## BT_3723 (Putative outer membrane protein OmpH) in Bacteroides thetaiotaomicron

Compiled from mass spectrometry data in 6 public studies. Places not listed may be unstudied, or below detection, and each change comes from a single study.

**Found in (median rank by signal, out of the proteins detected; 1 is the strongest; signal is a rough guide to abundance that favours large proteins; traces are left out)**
cultured cells (Bacteroides thetaiotaomicron with Agathobacter rectalis): #62 of 2000 (1 study)
cultured cells: #75 of 1900 (4 studies, 11 to 92)

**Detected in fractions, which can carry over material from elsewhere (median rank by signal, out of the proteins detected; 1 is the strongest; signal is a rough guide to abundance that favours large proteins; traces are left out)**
cultured cells, outer membrane vesicles: #110 of 760 (1 study)
cultured cells, membranes: #290 of 3200 (1 study)

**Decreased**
Bacteroides thetaiotaomicron VPI-5482 cultures in minimal medium | egg-white protein vs glucose as sole carbon source | 2.6-fold (n=3)
Bacteroides thetaiotaomicron VPI-5482 cultures in minimal medium | mucin vs glucose as sole carbon source | 2.5-fold (n=3)
Bacteroides thetaiotaomicron VPI-5482 cultures in minimal medium | soy protein vs glucose as sole carbon source | 2.5-fold (n=3)
whole cells of Bacteroides thetaiotaomicron VPI-5482 | rokA deletion in ppGpp0 background vs ppGpp0 alone | 1.9-fold (n=6)